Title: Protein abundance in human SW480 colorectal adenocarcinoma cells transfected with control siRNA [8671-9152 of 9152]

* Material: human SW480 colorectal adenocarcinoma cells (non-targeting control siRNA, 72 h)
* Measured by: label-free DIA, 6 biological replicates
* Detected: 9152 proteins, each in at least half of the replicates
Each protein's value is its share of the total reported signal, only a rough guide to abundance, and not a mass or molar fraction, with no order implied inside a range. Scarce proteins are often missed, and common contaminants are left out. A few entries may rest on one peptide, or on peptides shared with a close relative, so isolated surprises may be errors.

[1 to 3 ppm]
Adenylate cyclase type 6 (ADCY6); Adenylate cyclase type 9 (ADCY9); Pro-adrenomedullin (ADM); Activity-dependent neuroprotector homeobox protein 2 (ADNP2); Actin filament-associated protein 1-like 1 (AFAP1L1); Kynurenine formamidase (AFMID); Protein argonaute-4 (AGO4); A-kinase-interacting protein 1 (AKIP1); Aldo-keto reductase family 1 member C2 (AKR1C2); CD166 antigen (ALCAM); UDP-N-acetylglucosamine transferase subunit ALG14 (ALG14); Alpha-protein kinase 2 (ALPK2); Ankyrin repeat domain-containing protein 13A (ANKRD13A); Ankyrin repeat domain-containing protein 13C (ANKRD13C); Ankyrin repeat domain-containing protein 46 (ANKRD46); Adenine nucleotide translocase lysine N-methyltransferase (ANTKMT); Adenomatous polyposis coli protein 2 (APC2); Aquaporin-3 (AQP3).
Apoptosis-resistant E3 ubiquitin protein ligase 1 (AREL1); Rho guanine nucleotide exchange factor 26 (ARHGEF26); Rho guanine nucleotide exchange factor 37 (ARHGEF37); Rho guanine nucleotide exchange factor 4 (ARHGEF4); ADP-ribosylation factor-like protein 13B (ARL13B); Arylsulfatase D (ARSD); Protein ARV1 (ARV1); Arf-GAP with SH3 domain, ANK repeat and PH domain-containing protein 3 (ASAP3); Ankyrin repeat and SOCS box protein 7 (ASB7); Acid-sensing ion channel 1 (ASIC1); Single-strand DNA endonuclease ASTE1 (ASTE1); ATPase family AAA domain-containing protein 2B (ATAD2B); Cyclic AMP-dependent transcription factor ATF-6 alpha (ATF6); Cysteine protease ATG4D (ATG4D); Ataxin-7 (ATXN7); Ataxin-7-like protein 3 (ATXN7L3); Zinc-alpha-2-glycoprotein (AZGP1); Beta-1,4-N-acetylgalactosaminyltransferase 3 (B4GALNT3).
BBSome complex member BBS1 (BBS1); Protein PTHB1 (BBS9); Bone morphogenetic protein 6 (BMP6); Bone morphogenetic protein receptor type-1A (BMPR1A); Transcription factor IIIB 50 kDa subunit (BRF2); Peregrin (BRPF1); UPF0547 protein C16orf87 (C16orf87); Uncharacterized protein C1orf159 (C1orf159); Uncharacterized protein C1orf226 (C1orf226); Protein C1orf43 (C1orf43); Complement C3 (C3); Uncharacterized protein C5orf34 (C5orf34); Carbonic anhydrase 5B, mitochondrial (CA5B); Calcium-binding tyrosine phosphorylation-regulated protein (CABYR); Calpain-8 (CAPN8); Caspase recruitment domain-containing protein 8 (CARD8); CASP8-associated protein 2 (CASP8AP2); Voltage-dependent calcium channel beta subunit-associated regulatory protein (CBARP).
Protein CBFA2T2 (CBFA2T2); Protein CBFA2T3 (CBFA2T3); Centrosomal protein CCDC61 (CCDC61); Coiled-coil domain-containing protein 80 (CCDC80); Coiled-coil domain-containing protein 85B (CCDC85B); Coiled-coil alpha-helical rod protein 1 (CCHCR1); G1/S-specific cyclin-E1 (CCNE1); Cyclin-T2 (CCNT2); Centriole, cilia and spindle-associated protein (CCSAP); Cell division cycle-associated protein 4 (CDCA4); Cell division cycle-associated protein 7 (CDCA7); Cadherin EGF LAG seven-pass G-type receptor 1 (CELSR1); Cadherin EGF LAG seven-pass G-type receptor 2 (CELSR2); Cell cycle exit and neuronal differentiation protein 1 (CEND1); Centrosomal protein of 162 kDa (CEP162); Centrosomal protein of 72 kDa (CEP72); Ceramide synthase 1 (CERS1); Cilia- and flagella-associated protein 410 (CFAP410).
E3 ubiquitin-protein ligase CHFR (CHFR); CNK3/IPCEF1 fusion protein (CNK3/IPCEF1); Calponin-3 (CNN3); Consortin (CNST); Collagen alpha-1(XI) chain (COL11A1); E3 ubiquitin-protein ligase COP1 (COP1); Ubiquinone biosynthesis O-methyltransferase, mitochondrial (COQ3); Capping protein-inhibiting regulator of actin dynamics (CRACD); Cryptochrome-2 (CRY2); Beta/gamma crystallin domain-containing protein 1 (CRYBG1); Collagen triple helix repeat-containing protein 1 (CTHRC1); Pro-cathepsin H (CTSH); Disabled homolog 2 (DAB2); Diacylglycerol lipase-alpha (DAGLA); Protein artemis (DCLRE1C); DENN domain-containing protein 5A (DENND5A); DEP domain-containing protein 1B (DEPDC1B); Protein DGCR6 (DGCR6/DGCR6L).
Diacylglycerol kinase theta (DGKQ); Rho GTPase-activating protein 7 (DLC1); Dynein axonemal heavy chain 12 (DNAH12); DnaJ homolog subfamily B member 5 (DNAJB5); DnaJ homolog subfamily B member 9 (DNAJB9); Dipeptidase 1 (DPEP1); D-aminoacyl-tRNA deacylase 2 (DTD2); tRNA-uridine aminocarboxypropyltransferase 1 (DTWD1); Dual specificity protein phosphatase 5 (DUSP5); Dual specificity protein phosphatase 9 (DUSP9); Cytoplasmic dynein 2 light intermediate chain 1 (DYNC2LI1); Ephrin-B2 (EFNB2); ETS homologous factor (EHF); ETS-related transcription factor Elf-2 (ELF2); ETS-related transcription factor Elf-4 (ELF4); Ectonucleotide pyrophosphatase/phosphodiesterase family member 5 (ENPP5); Ectonucleoside triphosphate diphosphohydrolase 2 (ENTPD2); Nucleoside diphosphate phosphatase ENTPD5 (ENTPD5).
Enhancer of polycomb homolog 1 (EPC1); Ephrin type-B receptor 6 (EPHB6); DNA excision repair protein ERCC-8 (ERCC8); Ewing's tumor-associated antigen 1 (ETAA1); Protein C-ets-2 (ETS2); Protein eva-1 homolog C (EVA1C); Protein FAM200A (FAM200A); Fanconi-associated nuclease 1 (FAN1); Fanconi anemia group F protein (FANCF); Fibulin-1 (FBLN1); F-box only protein 27 (FBXO27); F-box only protein 42 (FBXO42); F-box only protein 9 (FBXO9); Fermitin family homolog 3 (FERMT3); Galactocerebrosidase (GALC); Polypeptide N-acetylgalactosaminyltransferase 11 (GALNT11); Polypeptide N-acetylgalactosaminyltransferase 14 (GALNT14); GAS2-like protein 1 (GAS2L1).
Golgin subfamily A member 6B (GOLGA6B); RAB6-interacting golgin (GORAB); G patch domain and ankyrin repeat-containing protein 1 (GPANK1); Glycerophosphocholine phosphodiesterase GPCPD1 (GPCPD1); Glycerol-3-phosphate dehydrogenase [NAD(+)], cytoplasmic (GPD1); G protein-coupled receptor kinase 3 (GRK3); E3 ubiquitin-protein ligase HACE1 (HACE1); Helicase POLQ-like (HELQ); Probable E3 ubiquitin-protein ligase HERC6 (HERC6); Hereditary hemochromatosis protein (HFE); Hematopoietically-expressed homeobox protein HHEX (HHEX); Histamine N-methyltransferase (HNMT); Homeobox protein Hox-A1 (HOXA1); Homeobox protein Hox-A5 (HOXA5); Serine protease HTRA3 (HTRA3); Interferon alpha/beta receptor 2 (IFNAR2); Inositol polyphosphate-5-phosphatase A (INPP5A); Interferon regulatory factor 1 (IRF1).
Interferon regulatory factor 7 (IRF7); Centromere protein R (ITGB3BP); Protein jagged-2 (JAG2); Jun dimerization protein 2 (JDP2); Josephin-2 (JOSD2); Jerky protein homolog (JRK); KATNB1-like protein 1 (KATNBL1); ATP-sensitive inward rectifier potassium channel 10 (KCNJ10); Lysine-specific demethylase 5B (KDM5B); Uncharacterized protein KIAA1958 (KIAA1958); Kinesin-like protein KIF3C (KIF3C); Kelch-like protein 8 (KLHL8); Inactive histone-lysine N-methyltransferase 2E (KMT2E); N-lysine methyltransferase KMT5A (KMT5A); Lysine-rich coiled-coil protein 1 (KRCC1); Linker for activation of T-cells family member 2 (LAT2); Galectin-9 (LGALS9); Protein lin-7 homolog B (LIN7B).
Lipoyl amidotransferase LIPT1, mitochondrial (LIPT1); Lysosomal cobalamin transport escort protein LMBD1 (LMBRD1); Lipase maturation factor 1 (LMF1); Leucine-rich repeat neuronal protein 4 (LRRN4); Repressor of RNA polymerase III transcription MAF1 homolog (MAF1); MAL-like protein (MALL); Microtubule-associated protein 6 (MAP6); Mitogen-activated protein kinase 11 (MAPK11); Mitogen-activated protein kinase-binding protein 1 (MAPKBP1); MARVEL domain-containing protein 2 (MARVELD2); Nuclear protein MDM1 (MDM1); Mediator of RNA polymerase II transcription subunit 26 (MED26); Multiple epidermal growth factor-like domains protein 8 (MEGF8); Methyltransferase-like protein 22 (METTL22); Hippocampus abundant transcript 1 protein (MFSD14A); Hippocampus abundant transcript-like protein 1 (MFSD14B); Major facilitator superfamily domain-containing protein 8 (MFSD8); Probable E3 ubiquitin-protein ligase MID2 (MID2).
Midnolin (MIDN); E3 ubiquitin-protein ligase makorin-1 (MKRN1); Tectonic-like complex member MKS1 (MKS1); Protein AF-10 (MLLT10); Melanophilin (MLPH); MOB kinase activator 3C (MOB3C); M-phase phosphoprotein 9 (MPHOSPH9); MPN domain-containing protein (MPND); MORF4 family associated protein 1 like 2 (MRFAP1L2); Myb/SANT-like DNA-binding domain-containing protein 7 (MSANTD7); Metal regulatory transcription factor 1 (MTF1); Microtubule-associated tumor suppressor 1 (MTUS1); Multivesicular body subunit 12B (MVB12B); Interferon-induced GTP-binding protein Mx2 (MX2); Myb-related protein A (MYBL1); NEDD4-binding protein 2-like 2 (N4BP2L2); Putative nascent polypeptide-associated complex subunit alpha-like protein (NACA4P); N-acetylglucosamine-1-phosphodiester alpha-N-acetylglucosaminidase (NAGPA).
N-acetylglutamate synthase, mitochondrial (NAGS); Nuclear factor of activated T-cells, cytoplasmic 1 (NFATC1); NF-kappa-B inhibitor-like protein 1 (NFKBIL1); Magnesium transporter NIPA2 (NIPA2); Nucleotide-binding oligomerization domain-containing protein 2 (NOD2); GATOR1 complex protein NPRL2 (NPRL2); tRNA (cytosine(34)-C(5))-methyltransferase, mitochondrial (NSUN3); Netrin-1 (NTN1); Dehydrodolichyl diphosphate synthase complex subunit NUS1 (NUS1); 2'-5'-oligoadenylate synthase-like protein (OASL); Oxysterol-binding protein-related protein 7 (OSBPL7); OTU domain-containing protein 3 (OTUD3); Polyadenylate-binding protein-interacting protein 2B (PAIP2B); Serine/threonine-protein kinase PAK 6 (PAK6); Partner and localizer of BRCA2 (PALB2); Peroxisome biogenesis factor 10 (PEX10); Peroxisome assembly protein 12 (PEX12); Peroxisome biogenesis factor 2 (PEX2).
Protein-glucosylgalactosylhydroxylysine glucosidase (PGGHG); GPI ethanolamine phosphate transferase 1 (PIGN); Phosphatidylinositol 4,5-bisphosphate 3-kinase catalytic subunit delta isoform (PIK3CD); Cytosolic phospholipase A2 (PLA2G4A); Tissue-type plasminogen activator (PLAT); Pleckstrin homology domain-containing family H member 3 (PLEKHH3); Serine/threonine-protein kinase PLK4 (PLK4); Plexin-A3 (PLXNA3); Protein TMEPAI (PMEPA1); POC1 centriolar protein homolog B (POC1B); Podocalyxin-like protein 2 (PODXL2); Protein O-mannose kinase (POMK); Protein O-mannosyl-transferase 2 (POMT2); Peroxisome proliferator-activated receptor gamma coactivator-related protein 1 (PPRC1); cAMP-dependent protein kinase catalytic subunit PRKX (PRKX); Proline-rich protein 3 (PRR3); Protein tyrosine phosphatase domain-containing protein 1 (PTPDC1); PWWP domain-containing DNA repair factor 3A (PWWP3A).
2-phosphoxylose phosphatase 1 (PXYLP1); Ras-related protein Rab-9B (RAB9B); Rap guanine nucleotide exchange factor 5 (RAPGEF5); Ras association domain-containing protein 3 (RASSF3); Retroelement silencing factor 1 (RESF1); RE1-silencing transcription factor (REST); RNA exonuclease 5 (REXO5); E3 ubiquitin-protein ligase rififylin (RFFL); Rhophilin-1 (RHPN1); Guanine nucleotide exchange factor subunit RIC1 (RIC1); Ras and Rab interactor-like protein (RINL); E3 ubiquitin-protein ligase RNF115 (RNF115); E3 ubiquitin-protein ligase RNF4 (RNF4); RING finger and SPRY domain-containing protein 1 (RSPRY1); Reticulon-3 (RTN3); Protein S100-A8 (S100A8); Protein S100-A9 (S100A9); Sphingosine 1-phosphate receptor 5 (S1PR5).
Sterile alpha motif domain-containing protein 10 (SAMD10); Store-operated calcium entry-associated regulatory factor (SARAF); Sodium channel and clathrin linker 1 (SCLT1); Sex comb on midleg-like protein 1 (SCML1); Semaphorin-7A (SEMA7A); Septin-5 (SEPTIN5); Histone-lysine N-methyltransferase SETD1B (SETD1B); Protein SFI1 homolog (SFI1); Sideroflexin-5 (SFXN5); Adapter SH3BGRL (SH3BGRL); SH3 and multiple ankyrin repeat domains protein 3 (SHANK3); Sialate O-acetylesterase (SIAE); Monocarboxylate transporter 10 (SLC16A10); Solute carrier family 22 member 4 (SLC22A4); Zinc transporter ZIP4 (SLC39A4); Metal cation symporter ZIP8 (SLC39A8); Zinc transporter ZIP9 (SLC39A9); Large neutral amino acids transporter small subunit 3 (SLC43A1).
Schlafen family member 13 (SLFN13); Structure-specific endonuclease subunit SLX4 (SLX4); Protein SLX4IP (SLX4IP); Sorting nexin-21 (SNX21); Suppressor of cytokine signaling 2 (SOCS2); Ankyrin repeat domain-containing protein SOWAHD (SOWAHD); Spindlin-4 (SPIN4); Serine protease inhibitor Kazal-type 5 (SPINK5); Sprouty-related, EVH1 domain-containing protein 2 (SPRED2); DNA-dependent metalloprotease SPRTN (SPRTN); SPRY domain-containing protein 3 (SPRYD3); Polyprenal reductase (SRD5A3); Sushi repeat-containing protein SRPX (SRPX); Translocon-associated protein subunit beta (SSR2); StAR-related lipid transfer protein 13 (STARD13); CST complex subunit STN1 (STN1); Stomatin (STOM); Nesprin-1 (SYNE1).
Transcription initiation factor TFIID subunit 11 (TAF11); Protein TANC2 (TANC2); TBC1 domain family member 12 (TBC1D12); TBC1 domain family member 8B (TBC1D8B); Transcription factor 19 (TCF19); ATP-dependent RNA helicase TDRD9 (TDRD9); Tubulin epsilon and delta complex protein 2 (TEDC2); Transcription factor Dp-2 (TFDP2); Transcription factor EB (TFEB); Homeobox protein TGIF2 (TGIF2); Thrombospondin type-1 domain-containing protein 4 (THSD4); TLC domain-containing protein 2 (TLCD2); TM2 domain-containing protein 1 (TM2D1); Transmembrane and coiled-coil domain-containing protein 3 (TMCO3); Transmembrane protein 120B (TMEM120B); Transmembrane protein 14B (TMEM14B); Transmembrane protein 163 (TMEM163); Endosomal/lysosomal proton channel TMEM175 (TMEM175).
Transmembrane protein 238 (TMEM238); Transmembrane protein 39A (TMEM39A); Transmembrane protein 62 (TMEM62); Tumor necrosis factor ligand superfamily member 9 (TNFSF9); Poly [ADP-ribose] polymerase tankyrase-1 (TNKS); Protein Tob1 (TOB1); Protein Tob2 (TOB2); Two pore channel protein 2 (TPCN2); Tubulin polyglutamylase complex subunit 1 (TPGS1); E3 ubiquitin-protein ligase TRAIP (TRAIP); Trafficking kinesin-binding protein 2 (TRAK2); Trem-like transcript 2 protein (TREML2); E3 ubiquitin-protein ligase TRIM37 (TRIM37); E3 ubiquitin-protein ligase TRIM39 (TRIM39); Tripartite motif-containing protein 5 (TRIM5); t-SNARE domain-containing protein 1 (TSNARE1); Tetraspanin-31 (TSPAN31); Testis-specific Y-encoded-like protein 4 (TSPYL4).
E3 ubiquitin-protein ligase TTC3 (TTC3); Thioredoxin domain-containing protein 11 (TXNDC11); UBX domain-containing protein 2B (UBXN2B); UBX domain-containing protein 8 (UBXN8); Serine/threonine-protein kinase ULK1 (ULK1); Serine/threonine-protein kinase ULK4 (ULK4); Ubiquitin carboxyl-terminal hydrolase 12 (USP12); Protein N-lysine methyltransferase METTL21D (VCPKMT); Protein WWC3 (WWC3); NEDD4-like E3 ubiquitin-protein ligase WWP1 (WWP1); Probable splicing factor YJU2B (YJU2B); Zinc finger and BTB domain-containing protein 14 (ZBTB14); Zinc finger and BTB domain-containing protein 24 (ZBTB24); Zinc finger and BTB domain-containing protein 48 (ZBTB48); Zinc finger CCCH domain-containing protein 11B (ZC3H11B); Palmitoyltransferase ZDHHC12 (ZDHHC12); Palmitoyltransferase ZDHHC21 (ZDHHC21); Palmitoyltransferase ZDHHC9 (ZDHHC9).
Zinc finger protein 30 homolog (ZFP30); Zinc finger protein 62 homolog (ZFP62); Zinc fingers and homeoboxes protein 1 (ZHX1); Zinc finger protein with KRAB and SCAN domains 8 (ZKSCAN8); Zinc finger matrin-type protein 3 (ZMAT3); Zinc finger protein 107 (ZNF107); Zinc finger protein 131 (ZNF131); Zinc finger protein 141 (ZNF141); Zinc finger protein 142 (ZNF142); Zinc finger protein 165 (ZNF165); Zinc finger protein 174 (ZNF174); Zinc finger protein 189 (ZNF189); Zinc finger protein 227 (ZNF227); Zinc finger protein 263 (ZNF263); Zinc finger protein 268 (ZNF268); Zinc finger protein 277 (ZNF277); Zinc finger protein 28 (ZNF28); Zinc finger protein 280D (ZNF280D).
Zinc finger protein 408 (ZNF408); Zinc finger protein 410 (ZNF410); Zinc finger protein 512B (ZNF512B); Zinc finger protein 544 (ZNF544); Zinc finger protein 564 (ZNF564); Zinc finger protein 580 (ZNF580); Zinc finger protein 639 (ZNF639); Zinc finger protein 652 (ZNF652); Zinc finger protein 674 (ZNF674); Zinc finger protein 691 (ZNF691); Zinc finger protein 761 (ZNF761); Zinc finger protein 850 (ZNF850); Zinc finger protein 865 (ZNF865); Zinc finger protein 93 (ZNF93); Zinc finger and SCAN domain-containing protein 29 (ZSCAN29); Zinc finger-containing ubiquitin peptidase 1 (ZUP1); Zinc finger protein ZXDC (ZXDC).

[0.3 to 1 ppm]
Phospholipid-transporting ATPase ABCA7 (ABCA7); Protein ABHD18 (ABHD18); Rho GDP-dissociation inhibitor 2 (ARHGDIB); Beclin 1-associated autophagy-related key regulator (ATG14); Bromo adjacent homology domain-containing 1 protein (BAHD1); BTB/POZ domain-containing protein 8 (BTBD8); Caprin-2 (CAPRIN2); Coiled-coil domain-containing protein 110 (CCDC110); Coiled-coil domain-containing protein 34 (CCDC34); Sialomucin core protein 24 (CD164); M-phase inducer phosphatase 1 (CDC25A); Cilia- and flagella-associated protein 99 (CFAP99).
Cordon-bleu protein-like 1 (COBLL1); Collagen alpha-1(XVII) chain (COL17A1); Collagen alpha-1(I) chain (COL1A1); Early estrogen-induced gene 1 protein (EEIG1); EVI5-like protein (EVI5L); Protein FAM219B (FAM219B); Fibroblast growth factor receptor 4 (FGFR4); Protein furry homolog (FRY); Guanine nucleotide-binding protein G(i) subunit alpha-1 (GNAI1); Homocysteine-responsive endoplasmic reticulum-resident ubiquitin-like domain member 2 protein (HERPUD2); Histone H4 transcription factor (HINFP); BLOC-3 complex member HPS1 (HPS1).
Interferon-induced protein with tetratricopeptide repeats 3 (IFIT3); Insulin growth factor-like family member 1 (IGFL1); INO80 complex subunit D (INO80D); Protein TALPID3 (KIAA0586); Volume-regulated anion channel subunit LRRC8B (LRRC8B); Matrilin-2 (MATN2); Microcephalin (MCPH1); Hepatocyte growth factor receptor (MET); Malignant fibrous histiocytoma-amplified sequence 1 (MFHAS1); Carbohydrate-responsive element-binding protein (MLXIPL); Putative macrophage stimulating 1-like protein (MST1L); Mucin-5AC (MUC5AC).
NEDD4-binding protein 2 (N4BP2); NACHT, LRR and PYD domains-containing protein 1 (NLRP1); Homeobox protein OTX1 (OTX1); Paralemmin-3 (PALM3); 3',5'-cyclic-AMP phosphodiesterase 4A (PDE4A); PHD finger protein 11 (PHF11); Puratrophin-1 (PLEKHG4); Pleckstrin homology domain-containing family G member 4B (PLEKHG4B); DNA polymerase iota (POLI); Protein phosphatase 1D (PPM1D); Protein patched homolog 1 (PTCH1); Receptor-type tyrosine-protein phosphatase N2 (PTPRN2).
Ras-related protein Rab-36 (RAB36); Beta-1,3-N-acetylglucosaminyltransferase radical fringe (RFNG); Transcription factor RFX3 (RFX3); N-acetylaspartylglutamate synthase A (RIMKLA); Ras and Rab interactor 2 (RIN2); Protein Bop (RTL10); RWD domain-containing protein 3 (RWDD3); Protein S100-A1 (S100A1); Protein S100-A14 (S100A14); Sal-like protein 2 (SALL2); SH3 domain and tetratricopeptide repeat-containing protein 2 (SH3TC2); Solute carrier family 35 member E2B (SLC35E2B).
Transcription factor Sp5 (SP5); SREBP regulating gene protein (SPRING1); Synaptotagmin-like protein 2 (SYTL2); Transforming growth factor beta regulator 1 (TBRG1); Transcription elongation factor A protein-like 8 (TCEAL8); TGF-beta receptor type-2 (TGFBR2); Voltage-gated chloride channel TMC4 (TMC4); Transmembrane protein 143 (TMEM143); E3 ubiquitin-protein ligase TRIM8 (TRIM8); Tubulin delta chain (TUBD1); Tubulin epsilon chain (TUBE1); Tubby-related protein 4 (TULP4).
Ubiquitin carboxyl-terminal hydrolase 27 (USP27X); Ubiquitin carboxyl-terminal hydrolase 45 (USP45); Winged helix repair factor 1 (WHR1); Serine/threonine-protein kinase WNK4 (WNK4); Zinc finger and BTB domain-containing protein 17 (ZBTB17); Zinc finger and BTB domain-containing protein 5 (ZBTB5); Zinc finger CCCH domain-containing protein 10 (ZC3H10); Zinc finger CCCH domain-containing protein 6 (ZC3H6); Zinc finger protein 37 homolog (ZFP37); Zinc finger protein 20 (ZNF20); Zinc finger protein 320 (ZNF320); Zinc finger protein 417 (ZNF417).
Zinc finger protein 584 (ZNF584); Zinc finger protein 623 (ZNF623); Zinc finger protein 628 (ZNF628); Zinc finger protein 680 (ZNF680); Zinc finger protein 7 (ZNF7); Zinc finger protein 792 (ZNF792); Zinc finger protein 823 (ZNF823).

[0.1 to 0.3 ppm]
Cell growth regulator with RING finger domain protein 1 (CGRRF1); DDB1- and CUL4-associated factor 12 (DCAF12); DNA cross-link repair 1A protein (DCLRE1A); Glutathione S-transferase omega-2 (GSTO2); BTB/POZ domain-containing protein KCTD17 (KCTD17); Ubiquitin carboxyl-terminal hydrolase MINDY-2 (MINDY2); Plexin-A2 (PLXNA2); tRNA pseudouridine synthase Pus10 (PUS10); Sterile alpha motif domain-containing protein 9 (SAMD9); Excitatory amino acid transporter 3 (SLC1A1); SPRY domain-containing SOCS box protein 3 (SPSB3); Zinc finger protein 180 (ZNF180); Zinc finger protein 780A (ZNF780A).

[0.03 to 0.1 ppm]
Histone-lysine N-methyltransferase SETD5 (SETD5).